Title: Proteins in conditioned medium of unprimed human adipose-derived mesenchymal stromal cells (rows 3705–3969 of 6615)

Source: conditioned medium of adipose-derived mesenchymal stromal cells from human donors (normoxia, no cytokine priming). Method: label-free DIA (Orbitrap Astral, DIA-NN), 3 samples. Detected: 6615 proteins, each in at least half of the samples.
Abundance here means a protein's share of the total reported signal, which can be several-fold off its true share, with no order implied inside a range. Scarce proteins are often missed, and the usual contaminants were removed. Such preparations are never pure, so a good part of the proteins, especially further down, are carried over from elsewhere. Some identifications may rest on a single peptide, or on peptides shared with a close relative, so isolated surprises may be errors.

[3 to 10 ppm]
gene_name	description	annotated_in
ABHD12	Lysophosphatidylserine lipase ABHD12	endoplasmic reticulum
ACAD9	Complex I assembly factor ACAD9, mitochondrial	mitochondrion
ACOX3	Peroxisomal acyl-coenzyme A oxidase 3	peroxisome
ACSL1	Long-chain-fatty-acid--CoA ligase 1	mitochondrion and peroxisome
ACYP2	Acylphosphatase-2	
ANGPTL1	Angiopoietin-related protein 1	secreted
ANXA10	Annexin A10	
AP3M2	AP-3 complex subunit mu-2	Golgi and cytoplasmic vesicle membrane
AP4S1	AP-4 complex subunit sigma-1	Golgi
ARHGEF6	Rho guanine nucleotide exchange factor 6	cell projection and lamellipodium
ARID1A	AT-rich interactive domain-containing protein 1A	nucleus
ARMC10	Armadillo repeat-containing protein 10	endoplasmic reticulum and mitochondrion
ARSK	Arylsulfatase K	secreted and lysosome
ATAD3B	ATPase family AAA domain-containing protein 3B	mitochondrion
ATL1	Atlastin-1	endoplasmic reticulum and Golgi
ATL2	Atlastin-2	endoplasmic reticulum
ATP1B1	Sodium/potassium-transporting ATPase subunit beta-1	cell membrane and apical cell membrane
ATP2C1	Calcium-transporting ATPase type 2C member 1	Golgi
BAZ1A	Bromodomain adjacent to zinc finger domain protein 1A	nucleus
BCAM	Basal cell adhesion molecule	cell membrane
BIN1	Myc box-dependent-interacting protein 1	nucleus and cytoplasm
BIRC6	Dual E2 ubiquitin-conjugating enzyme/E3 ubiquitin-protein ligase BIRC6	Golgi and endosome
C17orf75	Protein Njmu-R1	Golgi and cytoplasmic vesicle
CAP2	Adenylyl cyclase-associated protein 2	cell membrane
CASP4	Caspase-4	cytoplasm and cytosol
CASP8	Caspase-8	cytoplasm and nucleus
CBL	E3 ubiquitin-protein ligase CBL	cytoplasm and cell membrane
CCN3	CCN family member 3	secreted and cytoplasm
CDAN1	Codanin-1	cytoplasm and nucleus
CDK19	Cyclin-dependent kinase 19	cytoplasm and perinuclear region
CDS2	Phosphatidate cytidylyltransferase 2	endoplasmic reticulum
CFAP410	Cilia- and flagella-associated protein 410	mitochondrion and cytoplasm
CHLSN	Protein cholesin	secreted
CNNM4	Metal transporter CNNM4	cell membrane
COMMD7	COMM domain-containing protein 7	cytoplasmic vesicle
CPM	Carboxypeptidase M	cell membrane
CRLF3	Cytokine receptor-like factor 3	cytoplasm
CSNK1D	Casein kinase I isoform delta	cytoplasm and nucleus
CUTC	Copper homeostasis protein cutC homolog	cytoplasm and nucleus
CYLD	Ubiquitin carboxyl-terminal hydrolase CYLD	cytoplasm and perinuclear region
DCLK1	Serine/threonine-protein kinase DCLK1	
DCTN6	Dynactin subunit 6	cytoplasm and cytoskeleton
DECR2	Peroxisomal 2,4-dienoyl-CoA reductase [(3E)-enoyl-CoA-producing]	peroxisome
DHX30	ATP-dependent RNA helicase DHX30	cytoplasm and mitochondrion
DNAJB9	DnaJ homolog subfamily B member 9	endoplasmic reticulum
DNAJC2	DnaJ homolog subfamily C member 2	nucleus and cytoplasm
DNMBP	Dynamin-binding protein	cytoplasm and Golgi
DTD2	D-aminoacyl-tRNA deacylase 2	cytoplasm
EBNA1BP2	Probable rRNA-processing protein EBP2	nucleus and nucleolus
EBP	3-beta-hydroxysteroid-Delta(8),Delta(7)-isomerase	endoplasmic reticulum and nucleus
EEF2K	Eukaryotic elongation factor 2 kinase	
EFNA5	Ephrin-A5	cell membrane and membrane
EIF1B	Eukaryotic translation initiation factor 1b	
ELP1	Elongator complex protein 1	cytoplasm and nucleus
ELP2	Elongator complex protein 2	cytoplasm and nucleus
EMC2	ER membrane protein complex subunit 2	endoplasmic reticulum
EML2	Echinoderm microtubule-associated protein-like 2	cytoplasm and cytoskeleton
EPHB4	Ephrin type-B receptor 4	cell membrane
ESM1	Endothelial cell-specific molecule 1	secreted
ETFDH	Electron transfer flavoprotein-ubiquinone oxidoreductase, mitochondrial	mitochondrion
EXOSC1	Exosome complex component CSL4	nucleus and nucleolus
EXOSC6	Exosome complex component MTR3	cytoplasm and nucleus
FAM114A2	Protein FAM114A2	
FKBP8	Peptidyl-prolyl cis-trans isomerase FKBP8	mitochondrion
FMNL3	Formin-like protein 3	cytoplasm and cell membrane
FNTB	Protein farnesyltransferase subunit beta	
FOXK1	Forkhead box protein K1	nucleus and cytoplasm
FUCA1	Tissue alpha-L-fucosidase	lysosome
GALNT16	Polypeptide N-acetylgalactosaminyltransferase 16	Golgi
GEMIN5	Gem-associated protein 5	nucleus and nucleoplasm
GIGYF2	GRB10-interacting GYF protein 2	
GLT8D1	Glycosyltransferase 8 domain-containing protein 1	membrane
GLT8D2	Glycosyltransferase 8 domain-containing protein 2	membrane
GNG2	Guanine nucleotide-binding protein G(I)/G(S)/G(O) subunit gamma-2	cell membrane
GNL2	Nucleolar GTP-binding protein 2	nucleus and nucleolus
GOLGA1	Golgin subfamily A member 1	Golgi and cytoplasmic vesicle
GOLGA4	Golgin subfamily A member 4	cytoplasm and Golgi
GOLT1B	Vesicle transport protein GOT1B	Golgi
GPKOW	G-patch domain and KOW motifs-containing protein	nucleus
GPSM1	G-protein-signaling modulator 1	cytoplasm and cytosol
GSTM5	Glutathione S-transferase Mu 5	cytoplasm
GTF2B	Transcription initiation factor IIB	nucleus and chromosome
GTF3C5	General transcription factor 3C polypeptide 5	nucleus
HACD2	Very-long-chain (3R)-3-hydroxyacyl-CoA dehydratase 2	endoplasmic reticulum
HAS2	Hyaluronan synthase 2	cell membrane and endoplasmic reticulum
HDDC2	5'-deoxynucleotidase HDDC2	
HEATR3	HEAT repeat-containing protein 3	
HLA-H	Putative HLA class I histocompatibility antigen, alpha chain H	cell membrane
HNRNPLL	Heterogeneous nuclear ribonucleoprotein L-like	
HPF1	Histone PARylation factor 1	chromosome and nucleus
HSPA14	Heat shock 70 kDa protein 14	cytoplasm and cytosol
HTATSF1	17S U2 SnRNP complex component HTATSF1	nucleus and chromosome
IFIT1	Antiviral innate immune response effector IFIT1	cytoplasm
IGSF8	Immunoglobulin superfamily member 8	cell membrane
IL13RA2	Interleukin-13 receptor subunit alpha-2	cell membrane
INTS14	Integrator complex subunit 14	nucleus
INTS3	Integrator complex subunit 3	nucleus and cytoplasm
IRF2BPL	Probable E3 ubiquitin-protein ligase IRF2BPL	nucleus
KATNAL1	Katanin p60 ATPase-containing subunit A-like 1	cytoplasm and cytoskeleton
KCMF1	E3 ubiquitin-protein ligase KCMF1	cytoplasm and late endosome
KDELR3	ER lumen protein-retaining receptor 3	endoplasmic reticulum and Golgi
KIF3B	Kinesin-like protein KIF3B	cytoplasm and cytoskeleton
KIR3DS1	Killer cell immunoglobulin-like receptor 3DS1	cell membrane
KLC2	Kinesin light chain 2	cytoplasm and cytoskeleton
KRT7	Keratin, type II cytoskeletal 7	cytoplasm
LCMT1	Leucine carboxyl methyltransferase 1	
LMF2	Lipase maturation factor 2	endoplasmic reticulum
LRP11	Low-density lipoprotein receptor-related protein 11	membrane
LUC7L3	Luc7-like protein 3	nucleus
LYRM2	LYR motif-containing protein 2	mitochondrion
M6PR	Cation-dependent mannose-6-phosphate receptor	lysosome
MAIP1	m-AAA protease-interacting protein 1, mitochondrial	mitochondrion
MAP2K4	Dual specificity mitogen-activated protein kinase kinase 4	cytoplasm and nucleus
MEGF6	Multiple epidermal growth factor-like domains protein 6	secreted
METRN	Meteorin	secreted
MIPEP	Mitochondrial intermediate peptidase	mitochondrion
MPHOSPH6	M-phase phosphoprotein 6	nucleus and nucleolus
MRPL13	Large ribosomal subunit protein uL13m	mitochondrion
MRPL19	Large ribosomal subunit protein bL19m	mitochondrion
MRPL4	Large ribosomal subunit protein uL4m	mitochondrion
MRPL53	Large ribosomal subunit protein mL53	mitochondrion
MRPS11	Small ribosomal subunit protein uS11m	mitochondrion
MRPS28	Small ribosomal subunit protein bS1m	mitochondrion
MSH6	DNA mismatch repair protein Msh6	nucleus and chromosome
MTHFS	5-formyltetrahydrofolate cyclo-ligase	cytoplasm
MTX2	Metaxin-2	mitochondrion
NAA20	N-alpha-acetyltransferase 20	cytoplasm and nucleus
NAPG	Gamma-soluble NSF attachment protein	membrane and Golgi
NDUFB3	NADH dehydrogenase [ubiquinone] 1 beta subcomplex subunit 3	mitochondrion
NDUFC2	NADH dehydrogenase [ubiquinone] 1 subunit C2	mitochondrion
NFYC	Nuclear transcription factor Y subunit gamma	nucleus
NIPSNAP2	Protein NipSnap homolog 2	mitochondrion
NISCH	Nischarin	cell membrane and cytoplasm
NMB	Neuromedin-B	secreted and cell projection
NME7	Nucleoside diphosphate kinase homolog 7	cytoplasm and cytoskeleton
NTAN1	Protein N-terminal asparagine amidohydrolase	cytoplasm
NUDT16	U8 snoRNA-decapping enzyme	nucleus and nucleoplasm
NUP37	Nucleoporin Nup37	chromosome and centromere
NUP85	Nuclear pore complex protein Nup85	nucleus and nuclear pore complex
OCIAD1	OCIA domain-containing protein 1	endosome
OGFR	Opioid growth factor receptor	cytoplasm and nucleus
ORM1	Alpha-1-acid glycoprotein 1	secreted
OSBPL9	Oxysterol-binding protein-related protein 9	late endosome membrane and Golgi
OTULIN	Ubiquitin thioesterase otulin	cytoplasm
PANX1	Pannexin-1	cell membrane and endoplasmic reticulum
PAPLN	Papilin	secreted
PAPPA2	Pappalysin-2	secreted
PARP9	Protein mono-ADP-ribosyltransferase PARP9	cytoplasm and cytosol
PC	Pyruvate carboxylase, mitochondrial	mitochondrion
PCCA	Propionyl-CoA carboxylase alpha chain, mitochondrial	mitochondrion
PCDH7	Protocadherin-7	cell membrane
PCSK5	Proprotein convertase subtilisin/kexin type 5	secreted and endomembrane system
PDCD11	Protein RRP5 homolog	nucleus and nucleolus
PEX14	Peroxisomal membrane protein PEX14	peroxisome
PI4K2A	Phosphatidylinositol 4-kinase type 2-alpha	Golgi and membrane raft
PIK3R4	Phosphoinositide 3-kinase regulatory subunit 4	late endosome and cytoplasmic vesicle
PIP4K2A	Phosphatidylinositol 5-phosphate 4-kinase type-2 alpha	cell membrane and nucleus
PKIG	cAMP-dependent protein kinase inhibitor gamma	
PLEKHO2	Pleckstrin homology domain-containing family O member 2	
PLXNA3	Plexin-A3	cell membrane
PNPLA6	Patatin-like phospholipase domain-containing protein 6	endoplasmic reticulum
POLR1D	DNA-directed RNA polymerases I and III subunit RPAC2	nucleus and nucleolus
POLR2L	DNA-directed RNA polymerases I, II, and III subunit RPABC5	nucleus and nucleolus
PPP1R8	Nuclear inhibitor of protein phosphatase 1	nucleus and cytoplasm
PRKAR1B	cAMP-dependent protein kinase type I-beta regulatory subunit	cell membrane
PRRC2A	Protein PRRC2A	cytoplasm and nucleus
PRTFDC1	Phosphoribosyltransferase domain-containing protein 1	
PTGR2	Prostaglandin reductase 2	cytoplasm
PTS	6-pyruvoyl tetrahydrobiopterin synthase	
PXK	PX domain-containing protein kinase-like protein	cytoplasm and cell membrane
PYM1	Partner of Y14 and mago	cytoplasm and nucleus
RAB27A	Ras-related protein Rab-27A	membrane and melanosome
RAB9A	Ras-related protein Rab-9A	cell membrane and endoplasmic reticulum
RABAC1	Prenylated Rab acceptor protein 1	cell membrane and cytoplasm
RBKS	Ribokinase	cytoplasm and nucleus
RBM12B	RNA-binding protein 12B	
RBM26	RNA-binding protein 26	
RBPMS	RNA-binding protein with multiple splicing	nucleus and cytoplasm
RCOR1	REST corepressor 1	nucleus
RFC2	Replication factor C subunit 2	nucleus
RNF126	E3 ubiquitin-protein ligase RNF126	cytoplasm and nucleus
RNF14	E3 ubiquitin-protein ligase RNF14	cytoplasm and nucleus
RNF40	E3 ubiquitin-protein ligase BRE1B	nucleus
RPF2	Ribosome production factor 2 homolog	nucleus and nucleolus
RPL22L1	Ribosomal protein eL22-like	
RUSF1	RUS family member 1	membrane
SAAL1	Protein SAAL1	nucleus
SAMD9	Sterile alpha motif domain-containing protein 9	cytoplasm
SCAMP1	Secretory carrier-associated membrane protein 1	Golgi and recycling endosome membrane
SCAMP4	Secretory carrier-associated membrane protein 4	membrane
SCARA3	Scavenger receptor class A member 3	endoplasmic reticulum and Golgi
SCOC	Short coiled-coil protein	Golgi and cytoplasm
SH2D4A	SH2 domain-containing protein 4A	cytoplasm
SLC12A2	Solute carrier family 12 member 2	basolateral cell membrane
SLC12A6	Solute carrier family 12 member 6	cell membrane and basolateral cell membrane
SLC25A10	Mitochondrial dicarboxylate carrier	mitochondrion
SLC25A12	Electrogenic aspartate/glutamate antiporter SLC25A12, mitochondrial	mitochondrion
SLC25A22	Mitochondrial glutamate carrier 1	mitochondrion
SLC2A3	Solute carrier family 2, facilitated glucose transporter member 3	cell membrane and perikaryon
SLC39A7	Zinc transporter SLC39A7	endoplasmic reticulum and Golgi
SLC4A2	Anion exchange protein 2	apical cell membrane and basolateral cell membrane
SLC52A2	Solute carrier family 52, riboflavin transporter, member 2	cell membrane
SMARCA1	SWI/SNF-related matrix-associated actin-dependent regulator of chromatin subfamily A member 1	nucleus and chromosome
SMURF2	E3 ubiquitin-protein ligase SMURF2	nucleus and cytoplasm
SNAP23	Synaptosomal-associated protein 23	cell membrane and synapse
SON	Protein SON	nucleus
SPNS1	Protein spinster homolog 1	lysosome and mitochondrion
SQSTM1	Sequestosome-1	cytoplasmic vesicle and autophagosome
SSH1	Protein phosphatase Slingshot homolog 1	cytoplasm and cytoskeleton
ST3GAL2	CMP-N-acetylneuraminate-beta-galactosamide-alpha-2,3-sialyltransferase 2	Golgi and secreted
STAU2	Double-stranded RNA-binding protein Staufen homolog 2	cytoplasm and nucleus
STON1	Stonin-1	cytoplasm and membrane
SULF1	Extracellular sulfatase Sulf-1	endoplasmic reticulum and Golgi
SYT1	Synaptotagmin-1	cytoplasmic vesicle and secretory vesicle membrane
TAB1	TGF-beta-activated kinase 1 and MAP3K7-binding protein 1	cytoplasm and cytosol
TAOK3	Serine/threonine-protein kinase TAO3	cytoplasm and cell membrane
TBC1D13	TBC1 domain family member 13	membrane and cytoplasm
TBC1D24	TBC1 domain family member 24	cell membrane and cytoplasm
TBK1	Serine/threonine-protein kinase TBK1	cytoplasm
TCN2	Transcobalamin-2	secreted
TEAD1	Transcriptional enhancer factor TEF-1	nucleus
TEX10	Testis-expressed protein 10	nucleus and nucleoplasm
TFAM	Transcription factor A, mitochondrial	mitochondrion
TM9SF2	Transmembrane 9 superfamily member 2	endosome membrane and Golgi
TMED3	Transmembrane emp24 domain-containing protein 3	endoplasmic reticulum and Golgi
TMEM25	Transmembrane protein 25	cell membrane and secreted
TMEM30A	Cell cycle control protein 50A	membrane and cell membrane
TMOD2	Tropomodulin-2	cytoplasm and cytoskeleton
TMX2	Thioredoxin-related transmembrane protein 2	endoplasmic reticulum and mitochondrion
TNS2	Tensin-2	cell junction and focal adhesion
TRA2A	Transformer-2 protein homolog alpha	nucleus
TRABD2A	Metalloprotease TIKI1	cell membrane
TRAPPC2/TRAPPC2B	Trafficking protein particle complex subunit 2	cytoplasm and perinuclear region
TRAPPC6B	Trafficking protein particle complex subunit 6B	Golgi and endoplasmic reticulum
TRIM23	E3 ubiquitin-protein ligase TRIM23	cytoplasm and endomembrane system
TRIM3	Tripartite motif-containing protein 3	cytoplasm and early endosome
TRIR	Telomerase RNA component interacting RNase	
TRMT112	Multifunctional methyltransferase subunit TRM112-like protein	nucleus and nucleoplasm
TSC22D4	TSC22 domain family protein 4	nucleus and cytoplasm
TSPAN6	Tetraspanin-6	membrane
TST	Thiosulfate sulfurtransferase	mitochondrion
TUBGCP3	Gamma-tubulin complex component 3	cytoplasm and cytoskeleton
UBASH3B	Ubiquitin-associated and SH3 domain-containing protein B	cytoplasm and nucleus
UBL4A	Ubiquitin-like protein 4A	cytoplasm and cytosol
UBP1	Upstream-binding protein 1	nucleus
UPF2	Regulator of nonsense transcripts 2	cytoplasm and perinuclear region
UTP15	U3 small nucleolar RNA-associated protein 15 homolog	nucleus and nucleolus
VIRMA	Protein virilizer homolog	nucleus and nucleoplasm
VMA21	Vacuolar ATPase assembly integral membrane protein VMA21	endoplasmic reticulum and cytoplasmic vesicle
VPS25	Vacuolar protein-sorting-associated protein 25	cytoplasm and endosome membrane
VPS26C	Vacuolar protein sorting-associated protein 26C	endosome
VPS36	Vacuolar protein-sorting-associated protein 36	cytoplasm and endosome
VPS37C	Vacuolar protein sorting-associated protein 37C	late endosome membrane
VRK1	Serine/threonine-protein kinase VRK1	nucleus and cytoplasm
VWA5A	von Willebrand factor A domain-containing protein 5A	
WDFY3	WD repeat and FYVE domain-containing protein 3	nucleus and cytoplasm
WDR13	WD repeat-containing protein 13	nucleus
WDR18	WD repeat-containing protein 18	nucleus and nucleolus
WLS	Protein wntless homolog	Golgi and cytoplasmic vesicle membrane
XRCC1	DNA repair protein XRCC1	nucleus and chromosome
XXYLT1	Xyloside xylosyltransferase 1	endoplasmic reticulum
YLPM1	YLP motif-containing protein 1	nucleus
ZEB1	Zinc finger E-box-binding homeobox 1	nucleus
ZNF830	Zinc finger protein 830	nucleus and chromosome
ZZEF1	Zinc finger ZZ-type and EF-hand domain-containing protein 1	